== Rattus norvegicus Pop1 POP1 homolog, ribonuclease P/MRP subunit [A0A0G2K4R5] ==

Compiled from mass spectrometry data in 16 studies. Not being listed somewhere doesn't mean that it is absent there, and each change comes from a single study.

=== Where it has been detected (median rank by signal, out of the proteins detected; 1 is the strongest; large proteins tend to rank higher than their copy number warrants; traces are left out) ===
- RCS cells; no. 940 of 3400 (1 study)
- R28 cells; no. 1200 of 4200 (1 study)
- heart primordium; no. 1900 of 7200 (1 study)
- primitive heart tube; no. 2300 of 7100 (1 study)
- testis; no. 2600 of 5600 (1 study)
- INS-1 cells; no. 2700 of 5000 (1 study)
- kidney; no. 3300 of 7300 (3 studies, 750 to 5000)
- oligodendrocyte precursor cells; no. 2300 of 3400 (1 study)
- INS-1E cells; no. 4000 of 10000 (1 study)
- NR8383 cells; no. 3300 of 6000 (1 study)
- atrial cardiomyocytes; no. 2900 of 4400 (1 study)
- lung; no. 4400 of 7600 (2 studies, 2500 to 6400)
- bone marrow mesenchymal stromal cells; no. 4800 of 7300 (1 study)
- neurointermediate lobe of pituitary; no. 5300 of 7800 (1 study)

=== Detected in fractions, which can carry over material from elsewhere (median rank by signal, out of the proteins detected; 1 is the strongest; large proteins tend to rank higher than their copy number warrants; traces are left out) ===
- INS-1E cells, nucleus; no. 1000 of 9300 (1 study)

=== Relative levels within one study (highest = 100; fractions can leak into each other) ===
- fractions of INS-1E cells: nucleus 100, whole 10, cytoplasm 6, membranes 4

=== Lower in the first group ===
- angiotumoroids of primary rat breast tumor cells co-cultured with adipose-derived microvascular fragments in low-attachment culture vs spheroids of rat adipose-derived microvascular fragments grown in low-attachment culture | angiotumoroid (tumor cells plus microvascular fragments) vs microvascular fragment spheroid | 1.5x (n=4)
- membrane-enriched fraction of rat L6 myoblast cell line differentiated into myotubes | 7-day myotubes vs undifferentiated myoblasts | 1.5x (n=3)

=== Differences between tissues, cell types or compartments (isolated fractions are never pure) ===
- Rattus norvegicus INS-1E cells | cytoplasm vs total lysate | 2.2x lower (n=3)
- Rattus norvegicus INS-1E cells | membrane fraction vs total lysate | 2.8x lower (n=3)
- Rattus norvegicus INS-1E cells | nucleus vs total lysate | 9.6x higher (n=3)
- Rattus norvegicus | lung vs kidney | 1.5x higher (n=4)
- Rattus norvegicus | testis vs kidney | 1.7x higher (n=4)